Blood serum proteome of dairy cows with retained placenta compared with cows after a normal calving

Retained placenta is a common disorder of dairy cows in which the fetal membranes are not expelled within 12–24 hours of calving. It harms the cow's health and milk yield. Serum was taken from the tail vein of mostly Simmental cows, 3 to 5 years old, 12–24 hours after spontaneous calving. Cows diagnosed with retained placenta were compared with cows whose placenta was expelled normally. Proteins were quantified by isobaric-tag mass spectrometry against a pooled reference.

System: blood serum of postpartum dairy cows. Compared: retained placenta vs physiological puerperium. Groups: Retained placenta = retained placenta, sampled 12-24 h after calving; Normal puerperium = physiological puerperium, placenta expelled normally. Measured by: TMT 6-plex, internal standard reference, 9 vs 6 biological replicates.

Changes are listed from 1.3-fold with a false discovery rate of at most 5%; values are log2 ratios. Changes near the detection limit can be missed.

Of 127 proteins compared, 4 were higher and 2 lower in “Retained placenta” than in “Normal puerperium”.

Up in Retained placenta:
  HP (Haptoglobin)	+0.9, 9/9 agree
  BPI (Lipopolysaccharide-binding protein)	+0.5, 9/9 agree
  GPX3 (Glutathione peroxidase)	+0.4, 8/9 agree
  ITIH4 (Inter-alpha-trypsin inhibitor heavy chain H4)	+0.4, 9/9 agree

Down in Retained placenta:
  HRG (Histidine rich glycoprotein)	-0.5, 9/9 agree
  APOA4 (Apolipoprotein A4)	-0.5, 9/9 agree

The proteins higher in retained placenta are mainly liver-made acute-phase and innate-immunity proteins: haptoglobin, lipopolysaccharide-binding protein (listed under the symbol BPI) and inter-alpha-trypsin inhibitor heavy chain H4; glutathione peroxidase, made mostly by the kidney, is also higher. Apolipoprotein A4 and histidine-rich glycoprotein are lower, as expected for proteins that fall during systemic inflammation. All the differences are modest, consistent with a general inflammatory response rather than proteins released by the placenta itself.